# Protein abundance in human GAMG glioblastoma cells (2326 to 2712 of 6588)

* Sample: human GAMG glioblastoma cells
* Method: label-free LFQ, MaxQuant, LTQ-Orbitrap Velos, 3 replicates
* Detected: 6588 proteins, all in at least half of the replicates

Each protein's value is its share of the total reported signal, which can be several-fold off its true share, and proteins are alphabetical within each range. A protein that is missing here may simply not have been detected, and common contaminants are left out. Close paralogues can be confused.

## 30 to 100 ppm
Symbol	Accession	Name
AAAS	Q9NRG9	Aladin
AAK1	Q2M2I8	AP2-associated protein kinase 1
AAR2	Q9Y312	Protein AAR2 homolog
ABCD1	P33897	ATP-binding cassette sub-family D member 1
ACAA1	P09110	3-ketoacyl-CoA thiolase, peroxisomal
ACOT8	O14734	Acyl-coenzyme A thioesterase 8
ADAM9	Q13443	Disintegrin and metalloproteinase domain-containing protein 9
ADD3	Q9UEY8	Gamma-adducin
ADISSP	Q9GZN8	Adipose-secreted signaling protein
AFAP1	Q8N556	Actin filament-associated protein 1
AHR	P35869	Aryl hydrocarbon receptor
AIMP2	Q13155	Aminoacyl tRNA synthase complex-interacting multifunctional protein 2
AK3	Q9UIJ7	GTP:AMP phosphotransferase AK3, mitochondrial
AKAP9	Q99996	A-kinase anchor protein 9
AKT1	P31749	RAC-alpha serine/threonine-protein kinase
ALDH3A2	P51648	Aldehyde dehydrogenase family 3 member A2
ALDOC	P09972	Fructose-bisphosphate aldolase C
ALG1	Q9BT22	Chitobiosyldiphosphodolichol beta-mannosyltransferase
ANAPC7	Q9UJX3	Anaphase-promoting complex subunit 7
ANKLE2	Q86XL3	Ankyrin repeat and LEM domain-containing protein 2
ANP32E	Q9BTT0	Acidic leucine-rich nuclear phosphoprotein 32 family member E
AP2S1	P53680	AP-2 complex subunit sigma
APIP	Q96GX9	Methylthioribulose-1-phosphate dehydratase
APOOL	Q6UXV4	MICOS complex subunit MIC27
ARF5	P84085	ADP-ribosylation factor 5
ARFGAP1	Q8N6T3	ADP-ribosylation factor GTPase-activating protein 1
ARFIP1	P53367	Arfaptin-1
ARHGAP12	Q8IWW6	Rho GTPase-activating protein 12
ARHGAP18	Q8N392	Rho GTPase-activating protein 18
ARL14EP	Q8N8R7	ARL14 effector protein
ARMC10	Q8N2F6	Armadillo repeat-containing protein 10
ARMCX3	Q9UH62	Armadillo repeat-containing X-linked protein 3
ARSA	P15289	Arylsulfatase A
ASAP1	Q9ULH1	Arf-GAP with SH3 domain, ANK repeat and PH domain-containing protein 1
ASL	P04424	Argininosuccinate lyase
ATL1	Q8WXF7	Atlastin-1
ATP5MJ	P56378	ATP synthase F(0) complex subunit j, mitochondrial
ATP5MK	Q96IX5	ATP synthase F(0) complex subunit k, mitochondrial
ATPAF1	Q5TC12	ATP synthase mitochondrial F1 complex assembly factor 1
AXL	P30530	Tyrosine-protein kinase receptor UFO
B4E238	B4E238	cDNA FLJ59606, highly similar to Protein regulator of cytokinesis 1
BAX	Q07812	Apoptosis regulator BAX
BCKDHB	P21953	2-oxoisovalerate dehydrogenase subunit beta, mitochondrial
BCS1L	Q9Y276	Mitochondrial chaperone BCS1
BIRC6	Q9NR09	Dual E2 ubiquitin-conjugating enzyme/E3 ubiquitin-protein ligase BIRC6
BPNT1	O95861	3'(2'),5'-bisphosphate nucleotidase 1
BPNT2	Q9NX62	Golgi-resident adenosine 3',5'-bisphosphate 3'-phosphatase
BRAT1	Q6PJG6	Integrator complex assembly factor BRAT1
BUD23	O43709	18S rRNA (guanine-N(7))-methyltransferase
BUD31	P41223	Protein BUD31 homolog
BYSL	Q13895	Bystin
C7orf28A	Q7L8P3	UPF0550 protein C7orf28
CAMK2G	Q13555	Calcium/calmodulin-dependent protein kinase type II subunit gamma
CAPN5	O15484	Calpain-5
CASP3	P42574	Caspase-3
CC2D1A	Q6P1N0	Coiled-coil and C2 domain-containing protein 1A
CCDC124	Q96CT7	Coiled-coil domain-containing protein 124
CCDC50	Q8IVM0	Coiled-coil domain-containing protein 50
CD70	P32970	CD70 antigen
CDC123	O75794	Translation initiation factor eIF2 assembly protein
CDK11B	P21127	Cyclin-dependent kinase 11B
CDK12	Q9NYV4	Cyclin-dependent kinase 12
CELF1	Q92879	CUGBP Elav-like family member 1
CEP135	Q66GS9	Centrosomal protein of 135 kDa
CEP41	Q9BYV8	Centrosomal protein of 41 kDa
CHD1	O14646	Chromodomain-helicase-DNA-binding protein 1
CHM	P24386	Rab proteins geranylgeranyltransferase component A 1
CISD1	Q9NZ45	CDGSH iron-sulfur domain-containing protein 1
CLIP2	Q9UDT6	CAP-Gly domain-containing linker protein 2
CLPB	Q9H078	Mitochondrial disaggregase
CNOT9	Q92600	CCR4-NOT transcription complex subunit 9
COG6	Q9Y2V7	Conserved oligomeric Golgi complex subunit 6
COPS7A	Q9UBW8	COP9 signalosome complex subunit 7a
CORO7	P57737	Coronin-7
COX14	Q96I36	Cytochrome c oxidase assembly protein COX14
COX20	Q5RI15	Cytochrome c oxidase assembly protein COX20, mitochondrial
COX6B1	P14854	Cytochrome c oxidase subunit 6B1
COX7A2	P14406	Cytochrome c oxidase subunit 7A2, mitochondrial
CPA4	Q9UI42	Carboxypeptidase A4
CSNK2B	P67870	Casein kinase II subunit beta
CUX1	P39880	Homeobox protein cut-like 1
CWC27	Q6UX04	Spliceosome-associated protein CWC27 homolog
CYFIP2	Q96F07	Cytoplasmic FMR1-interacting protein 2
DAG1	Q14118	Dystroglycan 1
DCAF7	P61962	DDB1- and CUL4-associated factor 7
DDX24	Q9GZR7	ATP-dependent RNA helicase DDX24
DGUOK	Q16854	Deoxyguanosine kinase, mitochondrial
DHX37	Q8IY37	Probable ATP-dependent RNA helicase DHX37
DIABLO	Q9NR28	Diablo IAP-binding mitochondrial protein
DIAPH2	O60879	Protein diaphanous homolog 2
DLGAP4	Q9Y2H0	Disks large-associated protein 4
DMXL1	Q9Y485	DmX-like protein 1
DNAJC11	Q9NVH1	DnaJ homolog subfamily C member 11
DNAJC2	Q99543	DnaJ homolog subfamily C member 2
DNASE2	O00115	Deoxyribonuclease-2-alpha
DR1	Q01658	Protein Dr1
DYNC2H1	Q8NCM8	Cytoplasmic dynein 2 heavy chain 1
DYSF	O75923	Dysferlin
EFL1	Q7Z2Z2	Elongation factor-like GTPase 1
ELOVL1	Q9BW60	Very long chain fatty acid elongase 1
ELP2	Q6IA86	Elongator complex protein 2
ENAH	Q8N8S7	Protein enabled homolog
ENPP1	P22413	Ectonucleotide pyrophosphatase/phosphodiesterase family member 1
EPB41	P11171	Protein 4.1
EPDR1	Q9UM22	Mammalian ependymin-related protein 1
EPG5	Q9HCE0	Ectopic P granules protein 5 homolog
EPS8	Q12929	Epidermal growth factor receptor kinase substrate 8
ERCC2	P18074	General transcription and DNA repair factor IIH helicase subunit XPD
ERG28	Q9UKR5	Ergosterol biosynthetic protein 28 homolog
ERLEC1	Q96DZ1	Endoplasmic reticulum lectin 1
FAM120C	Q9NX05	Constitutive coactivator of PPAR-gamma-like protein 2
FAM3C	Q92520	Protein FAM3C
FANCI	Q9NVI1	Fanconi anemia group I protein
FASTKD5	Q7L8L6	FAST kinase domain-containing protein 5, mitochondrial
FAU	P62861	Ubiquitin-like FUBI-ribosomal protein eS30 fusion protein
FLAD1	Q8NFF5	FAD synthase
FMNL2	Q96PY5	Formin-like protein 2
FNTA	P49354	Protein farnesyltransferase/geranylgeranyltransferase type-1 subunit alpha
FTL	P02792	Ferritin light chain
GALK1	P51570	Galactokinase
GCC2	Q8IWJ2	GRIP and coiled-coil domain-containing protein 2
GEMIN4	Q8WUM5	Gem (Nuclear organelle) associated protein 4
GFM2	Q969S9	Ribosome-releasing factor 2, mitochondrial
GK/GK3	P32189	Glycerol kinase
GLA	P06280	Alpha-galactosidase A
GLIPR2	Q9H4G4	Golgi-associated plant pathogenesis-related protein 1
GMPPB	Q9Y5P6	Mannose-1-phosphate guanylyltransferase catalytic subunit beta
GNAI1	P63096	Guanine nucleotide-binding protein G(i) subunit alpha-1
GNB4	Q9HAV0	Guanine nucleotide-binding protein subunit beta-4
GNPNAT1	Q96EK6	Glucosamine 6-phosphate N-acetyltransferase
GOLPH3	Q9H4A6	Golgi phosphoprotein 3
GOLT1B	Q9Y3E0	Vesicle transport protein GOT1B
GORASP2	Q9H8Y8	Golgi reassembly-stacking protein 2
GRN	P28799	Progranulin
GSS	P48637	Glutathione synthetase
GYG1	P46976	Glycogenin-1
HECTD3	Q5T447	E3 ubiquitin-protein ligase HECTD3
HELZ2	Q9BYK8	3'-5' exoribonuclease HELZ2
HERC2	O95714	E3 ubiquitin-protein ligase HERC2
HEXA	P06865	Beta-hexosaminidase subunit alpha
HMBS	P08397	Porphobilinogen deaminase
IFIT3	O14879	Interferon-induced protein with tetratricopeptide repeats 3
IGBP1	P78318	Immunoglobulin-binding protein 1
IKBKB	O14920	Inhibitor of nuclear factor kappa-B kinase subunit beta
INTS4	Q96HW7	Integrator complex subunit 4
IPO4	Q8TEX9	Importin-4
IQGAP3	Q86VI3	Ras GTPase-activating-like protein IQGAP3
ITCH	Q96J02	E3 ubiquitin-protein ligase Itchy homolog
ITGB4	P16144	Integrin beta-4
ITM2B	Q9Y287	Integral membrane protein 2B
JAK1	P23458	Tyrosine-protein kinase JAK1
KDM1A	O60341	Lysine-specific histone demethylase 1A
KIF3A	Q9Y496	Kinesin-like protein KIF3A
KIT	P10721	Mast/stem cell growth factor receptor Kit
KLC2	Q9H0B6	Kinesin light chain 2
KRR1	Q13601	KRR1 small subunit processome component homolog
LACTB2	Q53H82	Endoribonuclease LACTB2
LAMB2	P55268	Laminin subunit beta-2
LARP7	Q4G0J3	La-related protein 7
LARS2	Q15031	Leucine--tRNA ligase, mitochondrial
LAS1L	Q9Y4W2	Ribosomal biogenesis protein LAS1L
LIG3	P49916	DNA ligase 3
LIMD1	Q9UGP4	LIM domain-containing protein 1
LIMK2	P53671	LIM domain kinase 2
LNPK	Q9C0E8	Endoplasmic reticulum junction formation protein lunapark
LPCAT1	Q8NF37	Lysophosphatidylcholine acyltransferase 1
LRBA	P50851	Lipopolysaccharide-responsive and beige-like anchor protein
LTN1	O94822	E3 ubiquitin-protein ligase listerin
LUC7L2/FMC1	Q9Y383	Putative RNA-binding protein Luc7-like 2
LUC7L3	O95232	Luc7-like protein 3
LYAR	Q9NX58	Cell growth-regulating nucleolar protein
LYN	P07948	Tyrosine-protein kinase Lyn
M6PR	P20645	Cation-dependent mannose-6-phosphate receptor
MAD1L1	Q9Y6D9	Mitotic spindle assembly checkpoint protein MAD1
MAN1B1	Q9UKM7	Endoplasmic reticulum mannosyl-oligosaccharide 1,2-alpha-mannosidase
MAP1S	Q66K74	Microtubule-associated protein 1S
MAPK9	P45984	Mitogen-activated protein kinase 9
MAPKAPK2	P49137	MAP kinase-activated protein kinase 2
MBOAT7	Q96N66	Membrane-bound acylglycerophosphatidylinositol O-acyltransferase MBOAT7
MDC1	Q14676	Mediator of DNA damage checkpoint protein 1
MED23	Q9ULK4	Mediator of RNA polymerase II transcription subunit 23
MELK	Q14680	Maternal embryonic leucine zipper kinase
MFGE8	Q08431	Lactadherin
MGME1	Q9BQP7	Mitochondrial genome maintenance exonuclease 1
MID1	O15344	E3 ubiquitin-protein ligase Midline-1
MME	P08473	Neprilysin
MMP14	P50281	Matrix metalloproteinase-14
MOSPD2	Q8NHP6	Motile sperm domain-containing protein 2
MPDZ	O75970	Multiple PDZ domain protein
MPHOSPH8	Q99549	M-phase phosphoprotein 8
MRI1	Q9BV20	Methylthioribose-1-phosphate isomerase
MRPL1	Q9BYD6	Large ribosomal subunit protein uL1m
MRPL15	Q9P015	Large ribosomal subunit protein uL15m
MRPL17	Q9NRX2	Large ribosomal subunit protein bL17m
MRPL19	P49406	Large ribosomal subunit protein bL19m
MRPL37	Q9BZE1	Large ribosomal subunit protein mL37
MRPL38	Q96DV4	Large ribosomal subunit protein mL38
MRPL4	Q9BYD3	Large ribosomal subunit protein uL4m
MRPL41	Q8IXM3	Large ribosomal subunit protein mL41
MRPS15	P82914	Small ribosomal subunit protein uS15m
MRPS17	Q9Y2R5	Small ribosomal subunit protein uS17m
MRPS31	Q92665	Small ribosomal subunit protein mS31
MT-ND1	P03886	NADH-ubiquinone oxidoreductase chain 1
MTA2	O94776	Metastasis-associated protein MTA2
MTCL1	Q9Y4B5	Microtubule cross-linking factor 1
MTR	Q99707	Methionine synthase
MYADM	Q96S97	Myeloid-associated differentiation marker
NCBP2	P52298	Nuclear cap-binding protein subunit 2
NCOA5	Q9HCD5	Nuclear receptor coactivator 5
NDUFAF2	Q8N183	NADH dehydrogenase [ubiquinone] 1 alpha subcomplex assembly factor 2
NDUFB6	O95139	NADH dehydrogenase [ubiquinone] 1 beta subcomplex subunit 6
NDUFB8	O95169	NADH dehydrogenase [ubiquinone] 1 beta subcomplex subunit 8, mitochondrial
NDUFS7	O75251	NADH dehydrogenase [ubiquinone] iron-sulfur protein 7, mitochondrial
NELFE	P18615	Negative elongation factor E
NFIC	P08651	Nuclear factor 1 C-type
NGDN	Q8NEJ9	Neuroguidin
NHLRC2	Q8NBF2	NHL repeat-containing protein 2
NIF3L1	Q9GZT8	NIF3-like protein 1
NIPSNAP2	O75323	Protein NipSnap homolog 2
NLE1	Q9NVX2	Notchless protein homolog 1
NME7	Q9Y5B8	Nucleoside diphosphate kinase homolog 7
NMT2	O60551	Glycylpeptide N-tetradecanoyltransferase 2
NOC3L	Q8WTT2	Nucleolar complex protein 3 homolog
NOL10	Q9BSC4	Nucleolar protein 10
NOP2	P46087	28S rRNA (cytosine(4447)-C(5))-methyltransferase
NSUN4	Q96CB9	5-cytosine rRNA methyltransferase NSUN4
NUBP2	Q9Y5Y2	Cytosolic Fe-S cluster assembly factor NUBP2
NUDT2	P50583	Bis(5'-nucleosyl)-tetraphosphatase [asymmetrical]
NUP153	P49790	Nuclear pore complex protein Nup153
OAS3	Q9Y6K5	2'-5'-oligoadenylate synthase 3
OGFOD1	Q8N543	Prolyl 3-hydroxylase OGFOD1
OGFOD3	Q6PK18	2-oxoglutarate and iron-dependent oxygenase domain-containing protein 3
OSBPL11	Q9BXB4	Oxysterol-binding protein-related protein 11
OXA1L	Q15070	Mitochondrial inner membrane protein OXA1L
PANK4	Q9NVE7	4'-phosphopantetheine phosphatase
PARN	O95453	Poly(A)-specific ribonuclease PARN
PATJ	Q8NI35	InaD-like protein
PAWR	Q96IZ0	PRKC apoptosis WT1 regulator protein
PBXIP1	Q96AQ6	Pre-B-cell leukemia transcription factor-interacting protein 1
PCM1	Q15154	Pericentriolar material 1 protein
PDK1	Q15118	[Pyruvate dehydrogenase (acetyl-transferring)] kinase isozyme 1, mitochondrial
PDXDC1	Q6P996	Pyridoxal-dependent decarboxylase domain-containing protein 1
PEF1	Q9UBV8	Peflin
PFKFB2	O60825	6-phosphofructo-2-kinase/fructose-2,6-bisphosphatase 2
PGM2L1	Q6PCE3	Glucose 1,6-bisphosphate synthase
PGP	A6NDG6	Glycerol-3-phosphate phosphatase
PHF5A	Q7RTV0	PHD finger-like domain-containing protein 5A
PHGDH	O43175	D-3-phosphoglycerate dehydrogenase
PITHD1	Q9GZP4	PITH domain-containing protein 1
PLD1	Q13393	Phospholipase D1
PNO1	Q9NRX1	RNA-binding protein PNO1
PNPLA6	Q8IY17	Patatin-like phospholipase domain-containing protein 6
POLG	P54098	DNA polymerase subunit gamma-1
POLR1A	O95602	DNA-directed RNA polymerase I subunit RPA1
PPCS	Q9HAB8	Phosphopantothenate--cysteine ligase
PPFIA1	Q13136	Liprin-alpha-1
PPIH	O43447	Peptidyl-prolyl cis-trans isomerase H
PPM1H	Q9ULR3	Protein phosphatase 1H
PPME1	Q9Y570	Protein phosphatase methylesterase 1
PPOX	P50336	Protoporphyrinogen oxidase
PPP1R11	O60927	E3 ubiquitin-protein ligase PPP1R11
PPP2R5E	Q16537	Serine/threonine-protein phosphatase 2A 56 kDa regulatory subunit epsilon isoform
PRIM2	P49643	DNA primase large subunit
PRNP	P04156	Major prion protein
PRP4K	Q13523	Serine/threonine-protein kinase PRP4 homolog
PRPF39	Q86UA1	Pre-mRNA-processing factor 39
PSMD10	O75832	26S proteasome non-ATPase regulatory subunit 10
PSMG4	Q5JS54	Proteasome assembly chaperone 4
PTDSS1	P48651	Phosphatidylserine synthase 1
PTPRF	P10586	Receptor-type tyrosine-protein phosphatase F
PYCR2	Q96C36	Pyrroline-5-carboxylate reductase 2
Q5DNC6	Q5DNC6	Ser/thr protein kinase Emk1/MARK2 isoform EMK1A
QKI	Q96PU8	KH domain-containing RNA-binding protein QKI
RAB12	Q6IQ22	Ras-related protein Rab-12
RAB29	O14966	Ras-related protein Rab-7L1
RAB3GAP1	Q15042	Rab3 GTPase-activating protein catalytic subunit
RAB9A	P51151	Ras-related protein Rab-9A
RALBP1	Q15311	RalA-binding protein 1
RAVER1	Q8IY67	Ribonucleoprotein PTB-binding 1
RBM12B	Q8IXT5	RNA-binding protein 12B
RBM28	Q9NW13	RNA-binding protein 28
RBX1	P62877	E3 ubiquitin-protein ligase RBX1
RCL1	Q9Y2P8	RNA 3'-terminal phosphate cyclase-like protein
REEP4	Q9H6H4	Receptor expression-enhancing protein 4
RFC5	P40937	Replication factor C subunit 5
RIMOC1	A6NDU8	RAB7A-interacting MON1-CCZ1 complex subunit 1
RNF14	Q9UBS8	E3 ubiquitin-protein ligase RNF14
RP11-101E13.2-007	Q5LJA5	Ubiquitin carboxyl-terminal hydrolase L5
RPL26L1	Q9UNX3	Ribosomal protein uL24-like
RSF1	Q96T23	Remodeling and spacing factor 1
RTF1	Q92541	RNA polymerase-associated protein RTF1 homolog
RWDD1	Q9H446	RWD domain-containing protein 1
SART1	O43290	U4/U6.U5 tri-snRNP-associated protein 1
SCAMP1	O15126	Secretory carrier-associated membrane protein 1
SCYL2	Q6P3W7	SCY1-like protein 2
SDF2L1	Q9HCN8	Stromal cell-derived factor 2-like protein 1
SEC24D	O94855	Protein transport protein Sec24D
SEC62	Q99442	Translocation protein SEC62
SELENOT	P62341	Thioredoxin reductase-like selenoprotein T
SEPTIN5	Q99719	Septin-5
SERPINE1	P05121	Plasminogen activator inhibitor 1
SETD3	Q86TU7	Actin-histidine N-methyltransferase
SF3B5	Q9BWJ5	Splicing factor 3B subunit 5
SFXN3	Q9BWM7	Sideroflexin-3
SLC12A4	Q9UP95	Solute carrier family 12 member 4
SLC1A4	P43007	Neutral amino acid transporter A
SLC44A1	Q8WWI5	Choline transporter-like protein 1
SLIRP	Q9GZT3	SRA stem-loop-interacting RNA-binding protein, mitochondrial
SMARCE1	Q969G3	SWI/SNF-related matrix-associated actin-dependent regulator of chromatin subfamily E member 1
SMG6	Q86US8	Telomerase-binding protein EST1A
SNAP23	O00161	Synaptosomal-associated protein 23
SPRYD4	Q8WW59	SPRY domain-containing protein 4
SPTLC1	O15269	Serine palmitoyltransferase 1
SPTLC2	O15270	Serine palmitoyltransferase 2
SQLE	Q14534	Squalene monooxygenase
SRGAP1	Q7Z6B7	SLIT-ROBO Rho GTPase-activating protein 1
SRGAP2	O75044	SLIT-ROBO Rho GTPase-activating protein 2
SRSF11	Q05519	Serine/arginine-rich splicing factor 11
SRSF2	Q01130	Serine/arginine-rich splicing factor 2
STK38	Q15208	Serine/threonine-protein kinase 38
STK39	Q9UEW8	STE20/SPS1-related proline-alanine-rich protein kinase
STOM	P27105	Stomatin
STRN3	Q13033	Striatin-3
STX12	Q86Y82	Syntaxin-12
SUZ12	Q15022	Polycomb protein SUZ12
SYNC	Q9H7C4	Syncoilin
TAGLN	Q01995	Transgelin
TBC1D2	Q9BYX2	TBC1 domain family member 2A
TBC1D9B	Q66K14	TBC1 domain family member 9B
TBK1	Q9UHD2	Serine/threonine-protein kinase TBK1
TEX10	Q9NXF1	Testis-expressed protein 10
THEM6	Q8WUY1	Protein THEM6
THUMPD3	Q9BV44	tRNA (guanine(6)-N(2))-methyltransferase THUMP3
TIAL1	Q01085	Nucleolysin TIAR
TIGAR	Q9NQ88	Fructose-2,6-bisphosphatase TIGAR
TM9SF1	O15321	Transmembrane 9 superfamily member 1
TM9SF4	Q92544	Transmembrane 9 superfamily member 4
TMBIM6	P55061	Bax inhibitor 1
TMEM97	Q5BJF2	Sigma intracellular receptor 2
TOLLIP	Q9H0E2	Toll-interacting protein
TOR1AIP2	Q8NFQ8	Torsin-1A-interacting protein 2
TPX2	Q9ULW0	Targeting protein for Xklp2
TRAPPC3	O43617	Trafficking protein particle complex subunit 3
TRIM38	O00635	E3 ubiquitin-protein ligase TRIM38
TRIM47	Q96LD4	E3 ubiquitin-protein ligase TRIM47
TRMT112	Q9UI30	Multifunctional methyltransferase subunit TRM112-like protein
TST	Q16762	Thiosulfate sulfurtransferase
TUBGCP3	Q96CW5	Gamma-tubulin complex component 3
UBE2D3/UBE2D2	P61077	Ubiquitin-conjugating enzyme E2 D3
UBE2G2	P60604	Ubiquitin-conjugating enzyme E2 G2
UBE2L6	O14933	Ubiquitin/ISG15-conjugating enzyme E2 L6
UBL4A	P11441	Ubiquitin-like protein 4A
UBQLN2	Q9UHD9	Ubiquilin-2
UBR5	O95071	E3 ubiquitin-protein ligase UBR5
UFSP2	Q9NUQ7	Ufm1-specific protease 2
UHRF1	Q96T88	E3 ubiquitin-protein ligase UHRF1
UNC45A	Q9H3U1	Protein unc-45 homolog A
UPF2	Q9HAU5	Regulator of nonsense transcripts 2
UQCC2	Q9BRT2	Ubiquinol-cytochrome c reductase complex assembly factor 2
URB1	O60287	Nucleolar pre-ribosomal-associated protein 1
USP11	P51784	Ubiquitin carboxyl-terminal hydrolase 11
USP16	Q9Y5T5	Ubiquitin carboxyl-terminal hydrolase 16
USP4	Q13107	Ubiquitin carboxyl-terminal hydrolase 4
VANGL1	Q8TAA9	Vang-like protein 1
VIPAS39	Q9H9C1	Spermatogenesis-defective protein 39 homolog
VPS13A	Q96RL7	Intermembrane lipid transfer protein VPS13A
VPS18	Q9P253	Vacuolar protein sorting-associated protein 18 homolog
VPS28	Q9UK41	Vacuolar protein sorting-associated protein 28 homolog
VPS33A	Q96AX1	Vacuolar protein sorting-associated protein 33A
VPS37B	Q9H9H4	Vacuolar protein sorting-associated protein 37B
VPS39	Q96JC1	Vam6/Vps39-like protein
VPS41	P49754	Vacuolar protein sorting-associated protein 41 homolog
VPS4B	O75351	Vacuolar protein sorting-associated protein 4B
VPS51	Q9UID3	Vacuolar protein sorting-associated protein 51 homolog
WASHC1/WASH3P	A8K0Z3	WASH complex subunit 1
WBP11	Q9Y2W2	WW domain-binding protein 11
WNK1	Q9H4A3	Serine/threonine-protein kinase WNK1
YIF1A	O95070	Protein YIF1A
YTHDC2	Q9H6S0	3'-5' RNA helicase YTHDC2
YTHDF2	Q9Y5A9	YTH domain-containing family protein 2
ZC3H7A	Q8IWR0	Zinc finger CCCH domain-containing protein 7A
ZC3HC1	Q86WB0	Zinc finger C3HC-type protein 1
ZNF598	Q86UK7	E3 ubiquitin-protein ligase ZNF598
ZNF622	Q969S3	Cytoplasmic 60S subunit biogenesis factor ZNF622
ZPR1	O75312	Zinc finger protein ZPR1
ZRANB2	O95218	Zinc finger Ran-binding domain-containing protein 2
ZZEF1	O43149	Zinc finger ZZ-type and EF-hand domain-containing protein 1